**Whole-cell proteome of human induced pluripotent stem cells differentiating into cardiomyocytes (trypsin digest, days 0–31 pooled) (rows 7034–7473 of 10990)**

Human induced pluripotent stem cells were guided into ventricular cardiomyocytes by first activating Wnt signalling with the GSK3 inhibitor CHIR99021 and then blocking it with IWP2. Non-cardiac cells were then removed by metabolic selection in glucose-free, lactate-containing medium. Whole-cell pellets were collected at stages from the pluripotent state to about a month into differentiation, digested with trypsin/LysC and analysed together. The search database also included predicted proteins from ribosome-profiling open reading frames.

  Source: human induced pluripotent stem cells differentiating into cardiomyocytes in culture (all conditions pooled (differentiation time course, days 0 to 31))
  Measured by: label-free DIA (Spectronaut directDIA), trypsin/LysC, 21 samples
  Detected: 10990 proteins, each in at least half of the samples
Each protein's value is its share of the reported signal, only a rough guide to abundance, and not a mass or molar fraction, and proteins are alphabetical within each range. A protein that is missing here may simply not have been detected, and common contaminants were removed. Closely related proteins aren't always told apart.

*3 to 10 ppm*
Gene,Name
ABCA2,ATP-binding cassette sub-family A member 2
ABCC4,ATP-binding cassette sub-family C member 4
ABHD13,Protein ABHD13
ABRAXAS1,BRCA1-A complex subunit Abraxas 1
ACACB,Acetyl-CoA carboxylase 2
ACD,Adrenocortical dysplasia protein homolog
ACOX2,Peroxisomal acyl-coenzyme A oxidase 2
ACP6,Lysophosphatidic acid phosphatase type 6
ACTMAP,Actin maturation protease
ACVR1B,Activin receptor type-1B
ACVR2A,Activin receptor type-2A
ADAMTSL4,ADAMTS-like protein 4
ADAT3,Probable inactive tRNA-specific adenosine deaminase-like protein 3
ADGRA3,Adhesion G protein-coupled receptor A3
AFAP1L1,Actin filament-associated protein 1-like 1
AKAP10,"A-kinase anchor protein 10, mitochondrial"
ALG10/ALG10B,"Dol-P-Glc:Glc(2)Man(9)GlcNAc(2)-PP-Dol alpha-1,2-glucosyltransferase"
ALG13,UDP-N-acetylglucosamine transferase subunit ALG13
ALKBH6,Probable RNA/DNA demethylase ALKBH6
AMBRA1,Activating molecule in BECN1-regulated autophagy protein 1
ANGPTL2,Angiopoietin-related protein 2
ANK1,Ankyrin-1
AP4B1,AP-4 complex subunit beta-1
AP4E1,AP-4 complex subunit epsilon-1
AP4S1,AP-4 complex subunit sigma-1
APCDD1L,Protein APCDD1-like
APH1A,Gamma-secretase subunit APH-1A
APOBEC3C,DNA dC->dU-editing enzyme APOBEC-3C
ARAF,Serine/threonine-protein kinase A-Raf
ARHGEF10L,Rho guanine nucleotide exchange factor 10-like protein
ARID4A,AT-rich interactive domain-containing protein 4A
ARL6,ADP-ribosylation factor-like protein 6
ART5,Ecto-ADP-ribosyltransferase 5
ATF6,Cyclic AMP-dependent transcription factor ATF-6 alpha
ATG2B,Autophagy-related protein 2 homolog B
ATP11B,Phospholipid-transporting ATPase IF
ATP6V0D2,V-type proton ATPase subunit d 2
ATRIP,ATR-interacting protein
ATXN1L,Ataxin-1-like
B9D1,B9 domain-containing protein 1
BARD1,BRCA1-associated RING domain protein 1
BBS9,Bardet-Biedl syndrome 9
BEND4,BEN domain-containing protein 4
BEND5,BEN domain-containing protein 5
BLTP1,Bridge-like lipid transfer protein family member 1
BLTP3B,Bridge-like lipid transfer protein family member 3B
BOK,Bcl-2-related ovarian killer protein
BRIP1,Fanconi anemia group J protein
C15orf39,Uncharacterized protein C15orf39
C18orf32,UPF0729 protein C18orf32
C1orf21,Uncharacterized protein C1orf21
C2CD4C,C2 calcium-dependent domain-containing protein 4C
C2orf69,Mitochondrial protein C2orf69
C3orf38,Uncharacterized protein C3orf38
CAMSAP2,Calmodulin-regulated spectrin-associated protein 2
CARMIL2,"Capping protein, Arp2/3 and myosin-I linker protein 2"
CBX4,E3 SUMO-protein ligase CBX4
CC2D2A,Coiled-coil and C2 domain-containing protein 2A
CCDC88C,Protein Daple
CCKBR,Gastrin/cholecystokinin type B receptor
CCNL2,Cyclin-L2
CD44,CD44 antigen
CD58,Lymphocyte function-associated antigen 3
CD74,HLA class II histocompatibility antigen gamma chain
CDA,Cytidine deaminase
CDC25A,M-phase inducer phosphatase 1
CDCA3,Cell division cycle-associated protein 3
CDIP1,Cell death-inducing p53-target protein 1
CDKN1C,Cyclin-dependent kinase inhibitor 1C
CDS1,Phosphatidate cytidylyltransferase 1
CENPI,Centromere protein I
CENPN,Centromere protein N
CENPP,Centromere protein P
CENPX,Centromere protein X
CEP120,Centrosomal protein of 120 kDa
CEP350,Centrosomal protein 350
CEP57,Centrosomal protein of 57 kDa
CFAP36,Cilia- and flagella-associated protein 36
CHMP1B,Charged multivesicular body protein 1b
CHST10,Carbohydrate sulfotransferase 10
CIB1,Calcium and integrin-binding protein 1
CLCN5,H(+)/Cl(-) exchange transporter 5
CLK4,Dual specificity protein kinase CLK4
CMIP,C-Maf-inducing protein
CNKSR1,Connector enhancer of kinase suppressor of ras 1
CNOT6,CCR4-NOT transcription complex subunit 6
CNOT8,CCR4-NOT transcription complex subunit 8
CNTN1,Contactin-1
COBLL1,Cordon-bleu WH2 repeat protein like 1
COMMD3,COMM domain-containing protein 3
CORO2B,Coronin-2B
CPEB4,Cytoplasmic polyadenylation element-binding protein 4
CSNK1G2,Casein kinase I isoform gamma-2
CTHRC1,Collagen triple helix repeat-containing protein 1
CTU2,Cytoplasmic tRNA 2-thiolation protein 2
DCAF15,DDB1- and CUL4-associated factor 15
DDHD1,Phospholipase DDHD1
DEFA1/DEFA3,Neutrophil defensin 1
DGKZ,Diacylglycerol kinase zeta
DHRSX,Polyprenol dehydrogenase
DNA2,DNA replication ATP-dependent helicase/nuclease DNA2
DNAL1,Dynein axonemal light chain 1
DOCK5,Dedicator of cytokinesis protein 5
DPAGT1,UDP-N-acetylglucosamine--dolichyl-phosphate N-acetylglucosaminephosphotransferase
DPH3,Diphthamide biosynthesis protein 3
DPH6,Diphthine--ammonia ligase
DTL,Denticleless protein homolog
DYM,Dymeclin
DYNC2I1,Cytoplasmic dynein 2 intermediate chain 1
DYNC2LI1,Cytoplasmic dynein 2 light intermediate chain 1
EBAG9,Receptor-binding cancer antigen expressed on SiSo cells
ELAPOR2,Endosome/lysosome-associated apoptosis and autophagy regulator family member 2
EML3,Echinoderm microtubule-associated protein-like 3
ENGASE,Cytosolic endo-beta-N-acetylglucosaminidase
ENOSF1,Mitochondrial enolase superfamily member 1
ENPP5,Ectonucleotide pyrophosphatase/phosphodiesterase family member 5
ENST00000454403_13,
ENST00000498642_1,
EOMES,Eomesodermin homolog
EPSTI1,Epithelial-stromal interaction protein 1
ERBB3,Receptor tyrosine-protein kinase erbB-3
ERCC6,DNA excision repair protein ERCC-6
EVL,Ena/VASP-like protein
FAM117B,Protein FAM117B
FAM219A,Protein FAM219A
FAM221A,Protein FAM221A
FAM234B,Protein FAM234B
FASTKD3,"FAST kinase domain-containing protein 3, mitochondrial"
FBLN7,Fibulin-7
FBXO11,F-box only protein 11
FBXO46,F-box only protein 46
FBXW8,F-box/WD repeat-containing protein 8
FCHO1,FCH and mu domain containing endocytic adaptor 1
FEM1B,Protein fem-1 homolog B
FGFR1OP2,FGFR1 oncogene partner 2
FGFR2,Fibroblast growth factor receptor 2
FHIP1A,FHF complex subunit HOOK-interacting protein 1A
FIGNL1,Fidgetin-like protein 1
FOXA2,Hepatocyte nuclear factor 3-beta
FOXH1,Forkhead box protein H1
FST,Follistatin
GABRB3,Gamma-aminobutyric acid receptor subunit beta-3
GAL3ST3,Galactose-3-O-sulfotransferase 3
GAREM2,GRB2-associated and regulator of MAPK protein 2
GFOD2,Glucose-fructose oxidoreductase domain-containing protein 2
GFRA1,GDNF family receptor alpha-1
GJC1,Gap junction gamma-1 protein
GLRX2,"Glutaredoxin-2, mitochondrial"
GLUD2,"Glutamate dehydrogenase 2, mitochondrial"
GPM6A,Neuronal membrane glycoprotein M6-a
GPSM1,G-protein-signaling modulator 1
GRHL2,Grainyhead-like protein 2 homolog
GSTA4,Glutathione S-transferase A4
GTPBP2,GTP-binding protein 2
GTSE1,G2 and S phase-expressed protein 1
HABP4,Intracellular hyaluronan-binding protein 4
HEATR5A,HEAT repeat-containing protein 5A
HEXIM2,Protein HEXIM2
HJURP,Holliday junction recognition protein
HS6ST1,Heparan-sulfate 6-O-sulfotransferase 1
HSPB7,Heat shock protein beta-7
ICE1,Little elongation complex subunit 1
ICE2,Little elongation complex subunit 2
ICOSLG,ICOS ligand
IFI16,Gamma-interferon-inducible protein 16
IFT122,Intraflagellar transport protein 122 homolog
IFT81,Intraflagellar transport protein 81 homolog
IGF2,Insulin-like growth factor 2
IL1RAP,Interleukin-1 receptor accessory protein
INAVA,Innate immunity activator protein
INPP4A,Inositol polyphosphate-4-phosphatase type I A
INPP4B,Inositol polyphosphate 4-phosphatase type II
INPP5B,"Type II inositol 1,4,5-trisphosphate 5-phosphatase"
INTS6L,"DEAD/H (Asp-Glu-Ala-Asp/His) box polypeptide 26B, isoform CRA_b"
IQSEC2,IQ motif and SEC7 domain-containing protein 2
IREB2,Iron-responsive element-binding protein 2
IRS2,Insulin receptor substrate 2
JAK2,Tyrosine-protein kinase JAK2
JPH2,Junctophilin-2
KAT6A,Histone acetyltransferase KAT6A
KDF1,Keratinocyte differentiation factor 1
KIAA0586,Protein TALPID3
KIAA1549,UPF0606 protein KIAA1549
KIAA1958,Uncharacterized protein KIAA1958
KIF18B,Kinesin-like protein KIF18B
KIF3B,Kinesin-like protein KIF3B
KLF3,Krueppel-like factor 3
KLHL22,Kelch-like protein 22
LAPTM4A,Lysosomal-associated transmembrane protein 4A
LARP6,La-related protein 6
LIMCH1,LIM and calponin homology domains-containing protein 1
LMOD2,Leiomodin-2
LRRC4B,Leucine-rich repeat-containing protein 4B
LXN,Latexin
LYRM2,LYR motif-containing protein 2
LZTS3,Leucine zipper putative tumor suppressor 3
MAP1A,Microtubule-associated protein 1A
MAP9,Microtubule-associated protein 9
MAPK12,Mitogen-activated protein kinase 12
MAPKAP1,Target of rapamycin complex 2 subunit MAPKAP1
MARCHF7,E3 ubiquitin-protein ligase MARCHF7
MARF1,Meiosis regulator and mRNA stability factor 1
MARVELD2,MARVEL domain-containing protein 2
MATN2,Matrilin-2
MBD2,Methyl-CpG-binding domain protein 2
MBOAT1,Membrane-bound glycerophospholipid O-acyltransferase 1
MBOAT2,Membrane-bound glycerophospholipid O-acyltransferase 2
MED12L,Mediator of RNA polymerase II transcription subunit 12-like protein
MEF2A,Myocyte enhancer factor 2A
MEIS2,Homeobox protein Meis2
MESP2,Mesoderm posterior protein 2
METRNL,Meteorin-like protein
METTL8,tRNA N(3)-cytidine methyltransferase
MFSD1,Lysosomal dipeptide transporter MFSD1
MFSD3,Major facilitator superfamily domain-containing protein 3
MIF4GD,MIF4G domain-containing protein
MIPOL1,Mirror-image polydactyly gene 1 protein
MOCS2,Molybdopterin synthase catalytic subunit
MSANTD7,Myb/SANT-like DNA-binding domain-containing protein 7
MSTRG.11892.1_16,
MSTRG.13914.1_17,
MSTRG.17287.1_19,
MSTRG.31495.3_7,
MSTRG.35002.1_X,
MTCL2,Microtubule cross-linking factor 2
MTFR2,Mitochondrial fission regulator 2
MTMR10,Myotubularin-related protein 10
MTRES1,Mitochondrial transcription rescue factor 1
MTRF1L,"Peptide chain release factor 1-like, mitochondrial"
MTSS2,Protein MTSS 2
MTUS2,Microtubule-associated tumor suppressor candidate 2
MYLK,"Myosin light chain kinase, smooth muscle"
MYO10,Unconventional myosin-X
MYZAP,Myocardial zonula adherens protein
NAALAD2,N-acetylated-alpha-linked acidic dipeptidase 2
NADSYN1,Glutamine-dependent NAD(+) synthetase
NBPF26,NBPF family member NBPF26
NDOR1,NADPH-dependent diflavin oxidoreductase 1
NFAT5,Nuclear factor of activated T-cells 5
NFIC,Nuclear factor 1 C-type
NFX1,Transcriptional repressor NF-X1
NINL,Ninein-like protein
NIPA1,Magnesium transporter NIPA1
NKAPD1,Uncharacterized protein NKAPD1
NLGN3,Neuroligin 3
NMT2,Glycylpeptide N-tetradecanoyltransferase 2
NOL12,Nucleolar protein 12
NPEPL1,Probable aminopeptidase NPEPL1
NRCAM,Neuronal cell adhesion molecule
NTAQ1,Protein N-terminal glutamine amidohydrolase
NUFIP1,FMR1-interacting protein NUFIP1
OFD1,Centriole and centriolar satellite protein OFD1
OLFM2,Olfactomedin 2
OLFML2A,Olfactomedin-like protein 2A
ORMDL2,ORM1-like protein 2
OXNAD1,Oxidoreductase NAD-binding domain-containing protein 1
PAG1,Phosphoprotein associated with glycosphingolipid-enriched microdomains 1
PALB2,Partner and localizer of BRCA2
PANK2,"Pantothenate kinase 2, mitochondrial"
PAPSS2,Bifunctional 3'-phosphoadenosine 5'-phosphosulfate synthase 2
PASK,PAS domain-containing serine/threonine-protein kinase
PATJ,InaD-like protein
PAX1,Paired box protein Pax-1
PCDH1,Protocadherin-1
PCLAF,PCNA-associated factor
PDLIM3,PDZ and LIM domain protein 3
PDP2,"[Pyruvate dehydrogenase [acetyl-transferring]]-phosphatase 2, mitochondrial"
PEX12,Peroxisome assembly protein 12
PGPEP1,Pyroglutamyl-peptidase 1
PHAF1,Phagosome assembly factor 1
PHKA1,"Phosphorylase b kinase regulatory subunit alpha, skeletal muscle isoform"
PI4KB,Phosphatidylinositol 4-kinase beta
PICK1,PRKCA-binding protein
PIK3R2,Phosphatidylinositol 3-kinase regulatory subunit beta
PJA2,E3 ubiquitin-protein ligase Praja-2
PLA2G6,85/88 kDa calcium-independent phospholipase A2
PLCG2,"1-phosphatidylinositol 4,5-bisphosphate phosphodiesterase gamma-2"
PLXND1,Plexin-D1
PMEL,Melanocyte protein PMEL
PNMA1,Paraneoplastic antigen Ma1
POLR3H,DNA-directed RNA polymerase III subunit RPC8
POSTN,Periostin
PPCDC,Phosphopantothenoylcysteine decarboxylase
PPP1R3F,Protein phosphatase 1 regulatory subunit 3F
PPP2R3A,Serine/threonine-protein phosphatase 2A regulatory subunit B'' subunit alpha
PRMT6,Protein arginine N-methyltransferase 6
PRMT7,Protein arginine N-methyltransferase
PRR14L,Protein PRR14L
PRSS12,Neurotrypsin
PRTFDC1,Phosphoribosyltransferase domain-containing protein 1
PSMG3,Proteasome assembly chaperone 3
PTPDC1,Protein tyrosine phosphatase domain-containing protein 1
PXYLP1,2-phosphoxylose phosphatase 1
R3HDM1,R3H domain-containing protein 1
R3HDM2,R3H domain containing 2
RAD17,Cell cycle checkpoint protein RAD17
RADIL,Ras-associating and dilute domain-containing protein
RALGAPA2,Ral GTPase-activating protein subunit alpha-2
RAP1GAP2,RAP1 GTPase activating protein 2
RAPGEF1,CRK SH3-binding GNRP
RAPGEF2,Rap guanine nucleotide exchange factor 2
RASSF7,Ras association domain-containing protein 7
RBIS,Ribosomal biogenesis factor
RBM33,RNA binding motif protein 33
RC3H1,Roquin-1
RCHY1,RING finger and CHY zinc finger domain-containing protein 1
RFXAP,Regulatory factor X-associated protein
RHBDD2,Rhomboid domain-containing protein 2
RNF25,E3 ubiquitin-protein ligase RNF25
ROGDI,Protein rogdi homolog
S100PBP,S100P-binding protein
SAYSD1,SAYSvFN domain-containing protein 1
SBF2,Myotubularin-related protein 13
SCAMP5,Secretory carrier-associated membrane protein 5
SCAPER,S phase cyclin A-associated protein in the endoplasmic reticulum
SCYL3,Protein-associating with the carboxyl-terminal domain of ezrin
SEC11C,Signal peptidase complex catalytic subunit SEC11C
SEMA3F,Semaphorin-3F
SEMA7A,Semaphorin-7A
SENP7,Sentrin-specific protease 7
SENP8,Sentrin-specific protease 8
SEPTIN5,Septin
SESN2,Sestrin-2
SETD1B,Histone-lysine N-methyltransferase SETD1B
SETD5,Histone-lysine N-methyltransferase SETD5
SEZ6L,Seizure 6-like protein
SH2D5,SH2 domain-containing protein 5
SIX3,Homeobox protein SIX3
SKIL,Ski-like protein
SLC25A17,Peroxisomal membrane protein PMP34
SLC26A11,Sodium-independent sulfate anion transporter
SLC29A3,Equilibrative nucleoside transporter 3
SLC30A3,Probable proton-coupled zinc antiporter SLC30A3
SLC35F2,Solute carrier family 35 member F2
SLC38A2,Sodium-coupled neutral amino acid symporter 2
SLC46A3,Lysosomal proton-coupled steroid conjugate and bile acid symporter SLC46A3
SLC47A1,Multidrug and toxin extrusion protein 1
SLC52A2,"Solute carrier family 52, riboflavin transporter, member 2"
SMCR8,Guanine nucleotide exchange protein SMCR8
SMO,Protein smoothened
SMUG1,Single-strand selective monofunctional uracil DNA glycosylase
SMYD4,Protein-lysine N-methyltransferase SMYD4
SNCA,Alpha-synuclein
SNCB,Beta-synuclein
SNX11,Sorting nexin-11
SNX30,Sorting nexin-30
SNX7,Sorting nexin-7
SOS1,SOS Ras/Rac guanine nucleotide exchange factor 1
SPHK2,Sphingosine kinase 2
SPIDR,DNA repair-scaffolding protein
SPON1,Spondin-1
SREK1IP1,Protein SREK1IP1
SRF,Serum response factor
SRPX,Sushi repeat-containing protein SRPX
SRSF8,Serine/arginine-rich splicing factor 8
ST3GAL2,"CMP-N-acetylneuraminate-beta-galactosamide-alpha-2,3-sialyltransferase 2"
ST3GAL4,"CMP-N-acetylneuraminate-beta-galactosamide-alpha-2,3-sialyltransferase 4"
STC2,Stanniocalcin-2
STXBP6,Syntaxin-binding protein 6
STYX,Serine/threonine/tyrosine-interacting protein
SYNE3,Nesprin-3
TAB2,TGF-beta-activated kinase 1 and MAP3K7-binding protein 2
TAF1A,TATA box-binding protein-associated factor RNA polymerase I subunit A
TAP2,Antigen peptide transporter 2
TAPT1,Transmembrane anterior posterior transformation protein 1 homolog
TARS3,"Threonine--tRNA ligase 2, cytoplasmic"
TATDN2,3'-5' RNA nuclease TATDN2
TATDN3,Deoxyribonuclease TATDN3
TCEAL3,Transcription elongation factor A protein-like 3
TCEANC2,Transcription elongation factor A N-terminal and central domain-containing protein 2
TCF3,Transcription factor E2-alpha
TCP11L1,T-complex protein 11-like protein 1
TCTN2,Tectonic-2
TEAD4,Transcriptional enhancer factor TEF-3
TGFB1,Transforming growth factor beta-1 proprotein
TGFBRAP1,Transforming growth factor-beta receptor-associated protein 1
TGIF2,Homeobox protein TGIF2
THBS2,Thrombospondin-2
TIAM1,Rho guanine nucleotide exchange factor TIAM1
TIMP3,Metalloproteinase inhibitor 3
TMBIM1,Protein lifeguard 3
TMCC1,Transmembrane and coiled-coil domains protein 1
TMEM120B,Transmembrane protein 120B
TMEM129,E3 ubiquitin-protein ligase TM129
TMEM147,BOS complex subunit TMEM147
TMEM181,Transmembrane protein 181
TMEM237,Transmembrane protein 237
TMEM242,Transmembrane protein 242
TMEM39B,Transmembrane protein 39B
TMEM50B,Transmembrane protein 50B
TMEM51,Transmembrane protein 51
TNFAIP8,Tumor necrosis factor alpha-induced protein 8
TNRC6A,Trinucleotide repeat-containing gene 6A protein
TNS1,Tensin 1
TOP1MT,"DNA topoisomerase I, mitochondrial"
TOR4A,Torsin-4A
TPCN1,Two pore channel protein 1
TRAPPC2/TRAPPC2B,Trafficking protein particle complex subunit 2
TRIM21,E3 ubiquitin-protein ligase TRIM21
TRIM37,E3 ubiquitin-protein ligase TRIM37
TRIML2,Probable E3 ubiquitin-protein ligase TRIML2
TSC22D3,TSC22 domain family protein 3
TSKU,Tsukushi
TWNK,Twinkle mtDNA helicase
TXNDC16,Thioredoxin domain-containing protein 16
TYW5,tRNA wybutosine-synthesizing protein 5
UAP1,UDP-N-acetylhexosamine pyrophosphorylase
UBA52,Ubiquitin-ribosomal protein eL40 fusion protein
UBN1,Ubinuclein-1
UBTD1,Ubiquitin domain-containing protein 1
ULBP3,UL16-binding protein 3
ULK3,Serine/threonine-protein kinase ULK3
USP31,Ubiquitin carboxyl-terminal hydrolase 31
WWP1,NEDD4-like E3 ubiquitin-protein ligase WWP1
ZBED4,Zinc finger BED domain-containing protein 4
ZBTB14,Zinc finger and BTB domain-containing protein 14
ZBTB21,Zinc finger and BTB domain-containing protein 21
ZBTB34,Zinc finger and BTB domain-containing protein 34
ZBTB48,Zinc finger and BTB domain-containing protein 48
ZBTB8OS,Protein archease
ZC4H2,Zinc finger C4H2 domain-containing protein
ZCCHC10,Zinc finger CCHC domain-containing protein 10
ZDBF2,DBF4-type zinc finger-containing protein 2
ZER1,Protein zer-1 homolog
ZFP64,Zinc finger protein 64
ZFP82,Zinc finger protein 82 homolog
ZFYVE27,Protrudin
ZNF286A,Zinc finger protein 286A
ZNF511,Zinc finger protein 511
ZNF571,Zinc finger protein 571
ZNF595,Zinc finger protein 595
ZNF615,Zinc finger protein 615
ZNF625,Zinc finger protein 625
ZNF652,Zinc finger protein 652
ZNF654,Zinc finger protein 654
ZNF696,Zinc finger protein 696
ZNF865,Zinc finger protein 865
ZNF90,Zinc finger protein 90
ZNFX1,NFX1-type zinc finger-containing protein 1
ZSCAN25,Zinc finger and SCAN domain-containing protein 25